== Mouse embryonic stem cells in serum/LIF versus 2i/LIF ground-state culture (1 to 430 of 1290) ==

Mouse E14Tg2a embryonic stem cells kept long term in serum with LIF were compared with the same line kept for months in serum-free medium with LIF plus MEK and GSK3 inhibitors (2i/LIF). Serum/LIF cells are a mixed, partly primed population, while 2i/LIF cells are uniformly naïve. The two conditions also differ in base medium and serum, so the comparison covers the whole culture regime.

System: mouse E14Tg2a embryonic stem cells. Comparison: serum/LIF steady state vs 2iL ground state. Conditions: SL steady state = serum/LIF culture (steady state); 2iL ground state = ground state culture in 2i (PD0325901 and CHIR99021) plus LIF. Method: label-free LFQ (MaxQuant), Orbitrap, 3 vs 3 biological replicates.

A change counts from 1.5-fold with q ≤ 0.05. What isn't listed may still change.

Of 4489 proteins tested, 537 were higher and 753 lower in “SL steady state” than in “2iL ground state”.

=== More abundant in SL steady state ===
Krt19: 89-fold, 3/3 agree; S100a6: 70-fold, 3/3 agree; Soat1: 59-fold, 3/3 agree; Dnmt3b: 46-fold, 3/3 agree; Krt8: 43-fold, 3/3 agree; Dnmt3a: 42-fold, 3/3 agree; Dnmt3l: 31-fold, 3/3 agree; Peg10: 29-fold, 3/3 agree; Cnn2: 23-fold, 3/3 agree; Ca2: 21-fold, 3/3 agree; S100a10: 19-fold, 3/3 agree.
Emb: 16-fold, 3/3 agree; Krt18: 16-fold, 3/3 agree; Eppk1: 15-fold, 3/3 agree; Tpm1: 15-fold, 3/3 agree; Lrp2: 14-fold, 3/3 agree; Lin28a: 13-fold, 3/3 agree; Cgn: 13-fold, 3/3 agree; Pdlim7: 10-fold, 3/3 agree; Basp1: 9.5-fold, 3/3 agree; Anxa2: 8.8-fold, 3/3 agree; Bcar1: 7.9-fold, 3/3 agree.
Serpinh1: 7.9-fold, 3/3 agree; Fabp5: 7.7-fold, 3/3 agree; Znrd2: 7.3-fold, 3/3 agree; Lama1: 7.3-fold, 3/3 agree; Plec: 7.1-fold, 3/3 agree; Lgals1: 6.8-fold, 3/3 agree; Eras: 6.5-fold, 3/3 agree; Rbp1: 6.4-fold, 3/3 agree; Stmn2: 6.2-fold, 3/3 agree; Nudt5: 5.9-fold, 3/3 agree; Gng2: 5.4-fold, 3/3 agree.
Gsto1: 5.1-fold, 3/3 agree; Crmp1: 4.9-fold, 3/3 agree; Sfn: 4.9-fold, 3/3 agree; Anxa1: 4.7-fold, 3/3 agree; Ahnak2: 4.7-fold, 3/3 agree; Lire1: 4.7-fold, 3/3 agree; Ada: 4.7-fold, 3/3 agree; Uhrf1: 4.5-fold, 3/3 agree; Noct: 4.5-fold, 3/3 agree; Actc1/Acta1: 4.5-fold, 3/3 agree; Slc16a3: 4.4-fold, 3/3 agree.
Hmga2: 4.3-fold, 3/3 agree; Adk: 4.2-fold, 3/3 agree; Eno3: 4.2-fold, 3/3 agree; Arpc1a: 4.2-fold, 3/3 agree; Gstt2: 4.1-fold, 3/3 agree; Pnp: 3.7-fold, 3/3 agree; Plod2: 3.6-fold, 3/3 agree; Ahnak: 3.6-fold, 3/3 agree; Itga3: 3.5-fold, 3/3 agree; Sparc: 3.5-fold, 3/3 agree; Jmjd1c: 3.5-fold, 3/3 agree.
Atp1b3: 3.5-fold, 3/3 agree; Bcam: 3.5-fold, 3/3 agree; Fn1: 3.5-fold, 3/3 agree; Utf1: 3.4-fold, 3/3 agree; Ina: 3.4-fold, 3/3 agree; Pycr3: 3.3-fold, 3/3 agree; Hnrnph3: 3.3-fold, 3/3 agree; Flna: 3.2-fold, 3/3 agree; Gm17386: 3.2-fold, 3/3 agree; Lmna: 3.1-fold, 3/3 agree; Peg3: 3.1-fold, 3/3 agree.
Usp15: 3.1-fold, 3/3 agree; Nudt9: 3.1-fold, 3/3 agree; Anxa5: 3.1-fold, 3/3 agree; Myh10: 3.1-fold, 3/3 agree; Ncam1: 3-fold, 3/3 agree; Zcchc3: 3-fold, 3/3 agree; Calb2/Calb1: 3-fold, 3/3 agree; Crip2: 2.9-fold, 3/3 agree; Smtn: 2.9-fold, 3/3 agree; Cald1: 2.9-fold, 3/3 agree; Epcam: 2.9-fold, 3/3 agree.
Mpst: 2.9-fold, 3/3 agree; Ufsp2: 2.9-fold, 3/3 agree; Capg: 2.8-fold, 3/3 agree; Pclaf: 2.8-fold, 3/3 agree; Znf326: 2.8-fold, 3/3 agree; Snap47: 2.8-fold, 3/3 agree; Cdk6: 2.8-fold, 3/3 agree; Nes: 2.7-fold, 3/3 agree; Znf512: 2.7-fold, 3/3 agree; Anxa6: 2.7-fold, 3/3 agree; Syf2: 2.7-fold, 3/3 agree.
Tubb6: 2.7-fold, 3/3 agree; Nt5dc2: 2.7-fold, 3/3 agree; Epha2: 2.6-fold, 3/3 agree; Dstn: 2.6-fold, 3/3 agree; Pphln1: 2.6-fold, 3/3 agree; Fsd1: 2.6-fold, 3/3 agree; Pkp2: 2.5-fold, 3/3 agree; Psat1: 2.5-fold, 3/3 agree; Dhrs4: 2.5-fold, 3/3 agree; Phf6: 2.5-fold, 3/3 agree; Hjurp: 2.5-fold, 3/3 agree.
Pck2: 2.5-fold, 3/3 agree; Dsp: 2.5-fold, 3/3 agree; Slc7a3: 2.5-fold, 3/3 agree; Rprd1a: 2.5-fold, 3/3 agree; Nid2: 2.5-fold, 3/3 agree; Cttnbp2nl: 2.5-fold, 3/3 agree; Flnb: 2.5-fold, 3/3 agree; Csrp2: 2.4-fold, 3/3 agree; Nt5c: 2.4-fold, 3/3 agree; Marcks: 2.4-fold, 3/3 agree; Znf532: 2.4-fold, 3/3 agree.
Actbl2: 2.4-fold, 3/3 agree; Polr2j: 2.4-fold, 3/3 agree; Nkrf: 2.4-fold, 3/3 agree; Cul7: 2.4-fold, 3/3 agree.

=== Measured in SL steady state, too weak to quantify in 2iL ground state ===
Tagln: 3/3 replicates; Flnc: 3/3 replicates; Tspan6: 3/3 replicates; Anxa3: 3/3 replicates; Gbp1: 3/3 replicates; Abracl: 3/3 replicates; Zyx: 3/3 replicates; Enpp3: 3/3 replicates; Gsn: 3/3 replicates; Gja1: 3/3 replicates; Capn2: 3/3 replicates; Dbn1: 3/3 replicates; Gbp2: 3/3 replicates; Dpysl3: 3/3 replicates; Col1a1: 3/3 replicates; Sptbn2: 3/3 replicates; Rcn3: 3/3 replicates; H2bc26/H2bu2/H2bc21: 3/3 replicates; Col18a1: 3/3 replicates; Fkbp10: 3/3 replicates; Alox15: 3/3 replicates.
Gadd45gip1: 3/3 replicates; Skp2: 3/3 replicates; Pcbp4: 3/3 replicates; Enox1: 3/3 replicates; Lama5: 3/3 replicates; Cryab: 3/3 replicates; Slc7a7: 3/3 replicates; Hmgxb4: 3/3 replicates; Slc39a7: 3/3 replicates; Pxn: 3/3 replicates; Dip2b: 3/3 replicates; Ak3: 3/3 replicates; Itga5: 3/3 replicates; Slc38a4: 3/3 replicates; Esrp1: 3/3 replicates; Pop7: 3/3 replicates; Bex1: 3/3 replicates; Obsl1: 3/3 replicates; Trip6: 3/3 replicates; Slc38a2: 3/3 replicates; Blvra: 3/3 replicates.
Ca4: 3/3 replicates; Akirin2: 3/3 replicates; Ester hydrolase C11orf54 homolog (Q91V76): 3/3 replicates; Crym: 3/3 replicates; Mipep: 3/3 replicates; P4ha2: 3/3 replicates; Dpysl5: 3/3 replicates; Klc2: 3/3 replicates; Ndrg2: 3/3 replicates; Lrrfip1: 3/3 replicates; Erap1: 3/3 replicates; Ppp1r18: 3/3 replicates; Fat1: 3/3 replicates; Arid3a: 3/3 replicates; Spry4: 3/3 replicates; Ccnb2: 3/3 replicates; Gap43: 3/3 replicates; Agpat4: 3/3 replicates; Rpp14: 3/3 replicates; Phlda2: 3/3 replicates; Gng3: 3/3 replicates.
Znhit2: 3/3 replicates; Tp53rkb: 3/3 replicates; Usp26: 3/3 replicates; Anpep: 3/3 replicates; Nfkb2: 3/3 replicates; Ca3: 3/3 replicates; Scyl1: 3/3 replicates; Rab3ip: 3/3 replicates; Actr5: 3/3 replicates; Ak6: 3/3 replicates; Golm2: 3/3 replicates; Tatdn1: 3/3 replicates; Parva: 3/3 replicates; Mea1: 3/3 replicates; Tbc1d10a: 3/3 replicates; Cldn6: 3/3 replicates; Crabp2: 3/3 replicates; Gm14401: 3/3 replicates; Agpat5: 3/3 replicates; Tceal5/Tceal3: 3/3 replicates; Gpr107: 3/3 replicates.
Plekha5: 3/3 replicates; Gbp3: 3/3 replicates; Aff4: 3/3 replicates; Odc1: 3/3 replicates; Hip1r: 3/3 replicates; Acbd6: 3/3 replicates; Mtcl3: 3/3 replicates; Wnk3: 3/3 replicates; Plaur: 3/3 replicates; Arhgdib: 3/3 replicates; Med12: 3/3 replicates; Arhgap19: 3/3 replicates; Coro1a: 3/3 replicates; Des: 3/3 replicates; Smarca1: 3/3 replicates.

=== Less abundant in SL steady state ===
Aldh1l1: 100-fold, 3/3 agree; Dazl: 41-fold, 2/2 agree; Rab11fip5: 19-fold, 3/3 agree; Cpt1a: 14-fold, 3/3 agree; Pdp2: 14-fold, 2/2 agree; Nqo1: 14-fold, 3/3 agree; Gstp2: 14-fold, 2/2 agree; Glb1: 13-fold, 3/3 agree; Smtnl2: 9.5-fold, 3/3 agree; H6pd: 9.1-fold, 2/2 agree; Selenoh: 9-fold, 3/3 agree; Ptgfrn: 8.5-fold, 3/3 agree; Phf11: 8.2-fold, 3/3 agree.
Zc3hav1: 7.7-fold, 3/3 agree; Acsf2: 7.6-fold, 3/3 agree; Tuba3a: 7.5-fold, 3/3 agree; Gss: 7.5-fold, 3/3 agree; Nagk: 7.4-fold, 3/3 agree; Mt1: 7.2-fold, 3/3 agree; Cbr3: 7-fold, 3/3 agree; Tradd: 7-fold, 2/2 agree; Myof: 6.8-fold, 3/3 agree; Ak4: 6.8-fold, 3/3 agree; Fam25a: 6.7-fold, 2/2 agree; Rnf213: 6.6-fold, 3/3 agree; Sccpdh: 6.6-fold, 2/2 agree.
Hebp1: 6.5-fold, 3/3 agree; Me1: 6.5-fold, 3/3 agree; Gpx1: 6.3-fold, 3/3 agree; Hsdl1: 6.1-fold, 3/3 agree; Lima1: 6-fold, 3/3 agree; Kras: 5.7-fold, 3/3 agree; Ogfod3: 5.7-fold, 3/3 agree; Slfn9: 5.6-fold, 3/3 agree; Bdh1: 5.6-fold, 3/3 agree; Mtarc2: 5.5-fold, 3/3 agree; Sh3gl2: 5.4-fold, 3/3 agree; Eny2: 5.2-fold, 2/2 agree; Pdia5: 5.1-fold, 3/3 agree.
Ftl1: 5.1-fold, 3/3 agree; Ostf1: 5-fold, 3/3 agree; Agk: 4.8-fold, 3/3 agree; Renbp: 4.7-fold, 3/3 agree; Man2a1: 4.6-fold, 3/3 agree; Arhgef18: 4.6-fold, 3/3 agree; Tcl1a: 4.6-fold, 3/3 agree; Ndufs6: 4.5-fold, 3/3 agree; Crip1: 4.5-fold, 3/3 agree; Gsr: 4.4-fold, 3/3 agree; Prrc1: 4.3-fold, 3/3 agree; Map2k6: 4.3-fold, 2/2 agree; Oas1a: 4.3-fold, 3/3 agree.
Pkn1: 4.3-fold, 3/3 agree; Txnrd3: 4.2-fold, 3/3 agree; Gstm2: 4.2-fold, 3/3 agree; Idh1: 4.1-fold, 3/3 agree; Slc12a7: 4.1-fold, 3/3 agree; Cstb: 4.1-fold, 3/3 agree; Plbd2: 4.1-fold, 3/3 agree; Eps8: 4.1-fold, 3/3 agree; Macroh2a1: 4.1-fold, 3/3 agree; Mavs: 4.1-fold, 3/3 agree; Ptgr1: 4.1-fold, 3/3 agree; Anxa4: 4-fold, 3/3 agree; Cdkn2a: 4-fold, 2/2 agree.
Hk1: 3.9-fold, 3/3 agree; Epb41l1: 3.9-fold, 3/3 agree; Gstp1: 3.9-fold, 3/3 agree; Slc25a20: 3.9-fold, 3/3 agree; Igf2bp3: 3.8-fold, 3/3 agree; Alpl: 3.8-fold, 3/3 agree; Ccdc43: 3.8-fold, 3/3 agree; Sh3bp1: 3.8-fold, 3/3 agree; Arvcf: 3.7-fold, 3/3 agree; Cdyl2: 3.7-fold, 3/3 agree; Acss2: 3.6-fold, 2/2 agree; Galnt7: 3.6-fold, 3/3 agree; Pygb: 3.6-fold, 3/3 agree.
Galnt2: 3.5-fold, 3/3 agree; Msi1: 3.5-fold, 3/3 agree; Aim2: 3.5-fold, 3/3 agree; Kit: 3.5-fold, 3/3 agree; Paxip1: 3.5-fold, 3/3 agree; Pir: 3.5-fold, 3/3 agree; Tmem43: 3.5-fold, 3/3 agree; Tes: 3.4-fold, 3/3 agree; Capn1: 3.3-fold, 3/3 agree; Ptbp3: 3.3-fold, 3/3 agree; 5730507C01Rik: 3.3-fold, 3/3 agree; Abhd11: 3.3-fold, 2/2 agree; Npc2: 3.2-fold, 3/3 agree.
Gpx7: 3.2-fold, 2/2 agree; Cmtm7: 3.2-fold, 3/3 agree; Kdm3a: 3.2-fold, 3/3 agree; Gabarapl2: 3.2-fold, 3/3 agree; Cat: 3.2-fold, 3/3 agree; Glrx: 3.1-fold, 3/3 agree; Zfp640: 3.1-fold, 3/3 agree; Acsl1: 3.1-fold, 3/3 agree; Spart: 3.1-fold, 3/3 agree; Bag3: 3.1-fold, 3/3 agree; Add3: 3.1-fold, 3/3 agree; Alg13: 3.1-fold, 3/3 agree; Cabin1: 3.1-fold, 3/3 agree.
Gcdh: 3-fold, 3/3 agree; Amdhd2: 3-fold, 3/3 agree; Dhcr7: 3-fold, 3/3 agree; Urm1: 3-fold, 3/3 agree; FRRS1: 3-fold, 2/2 agree; Sun2: 3-fold, 3/3 agree; Aak1: 3-fold, 3/3 agree; Cars2: 3-fold, 3/3 agree; Gipc1: 2.9-fold, 3/3 agree; Man2b1: 2.9-fold, 3/3 agree.

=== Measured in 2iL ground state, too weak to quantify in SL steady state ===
Bhmt: 3/3 replicates; Lcp1: 3/3 replicates; Dmgdh: 3/3 replicates; Serpinb1a: 3/3 replicates; Ehhadh: 3/3 replicates; Ctsc: 3/3 replicates; Carhsp1: 3/3 replicates; Spen: 3/3 replicates; Ifitm2: 3/3 replicates; 1700013H16Rik: 3/3 replicates; Ca13: 3/3 replicates; Fkbp6: 3/3 replicates; Slc31a1: 3/3 replicates; Plscr1: 3/3 replicates.
Acss1: 3/3 replicates; Lsm1: 3/3 replicates; Xlr5c: 3/3 replicates; Nanog: 3/3 replicates; Itsn1: 3/3 replicates; Hddc2: 3/3 replicates; Gpx2: 3/3 replicates; Mtm1: 3/3 replicates; Adgre5: 3/3 replicates; Bcl2l14: 3/3 replicates; Dpp7: 3/3 replicates; Tmem231: 3/3 replicates; Chmp4c: 3/3 replicates; Esyt2: 3/3 replicates.
M1ap: 3/3 replicates; Dppa3: 3/3 replicates; AU022252: 3/3 replicates; Pramel14: 3/3 replicates; Xlr3c/Xlr3b/Xlr3a: 3/3 replicates; Timm17b: 3/3 replicates; Ezh1: 3/3 replicates; Ppp3r1: 3/3 replicates; Jakmip1: 3/3 replicates; Nefl: 3/3 replicates; Keap1: 3/3 replicates; Fam98c: 3/3 replicates; Commd8: 3/3 replicates; Mtnd1: 3/3 replicates.
Ormdl2: 3/3 replicates; Meaf6: 3/3 replicates; Bin2: 3/3 replicates; Commd4: 3/3 replicates; Fech: 3/3 replicates; Strn4: 3/3 replicates; Cldn4: 3/3 replicates; Dclk2: 3/3 replicates; Elmo2: 3/3 replicates; Uba1y: 3/3 replicates; Nefm: 3/3 replicates; Macrod1: 3/3 replicates; Eci2: 3/3 replicates; Naga: 3/3 replicates.
Lpar1: 3/3 replicates; Armh3: 3/3 replicates; Dyrk1a: 3/3 replicates; Timmdc1: 3/3 replicates; Hsf2bp: 3/3 replicates; Csnk1e: 3/3 replicates; Erich1: 3/3 replicates; Dmrtc1c2: 3/3 replicates; Tmem160: 3/3 replicates; Vrk3: 3/3 replicates; Aurkc: 3/3 replicates; Plekha2: 3/3 replicates; Gmeb2: 3/3 replicates; Dffa: 3/3 replicates.
Ndufaf4: 3/3 replicates; Mras: 3/3 replicates; Slc15a1: 3/3 replicates; Als2: 3/3 replicates; Etv5: 3/3 replicates; Epb41l5: 3/3 replicates; Trappc13: 3/3 replicates; Slc6a8: 3/3 replicates; Nfxl1: 3/3 replicates; Sec11c: 3/3 replicates; Jak3: 3/3 replicates; Fig4: 3/3 replicates; Avl9: 3/3 replicates; Fbxw9: 3/3 replicates.
Stat2: 3/3 replicates; Usp16: 3/3 replicates; Ccdc77: 3/3 replicates; Gls2: 3/3 replicates; Cln5: 3/3 replicates; Synrg: 3/3 replicates; Rpia: 3/3 replicates; Nlrp4f: 3/3 replicates; Elf3: 3/3 replicates; Kyat1: 3/3 replicates; Fbxo5: 3/3 replicates; Tmx4: 3/3 replicates; Ocrl: 3/3 replicates; Dpy19l1: 3/3 replicates.
Homer3: 3/3 replicates; Rftn1: 3/3 replicates; Vwa8: 3/3 replicates; Aspa: 3/3 replicates; C2cd5: 3/3 replicates.

Serum/LIF cells carry far more of the de novo methyltransferases Dnmt3a, Dnmt3b and Dnmt3l, along with keratins 8, 18 and 19, S100A6 and smooth-muscle-type cytoskeletal proteins such as transgelin. Those cytoskeletal proteins probably come from differentiating cells within serum cultures. 2i/LIF cells are richer in Aldh1l1, Dazl, Bhmt, Nqo1 and glutathione enzymes such as Gss, Gpx1 and Gstp2.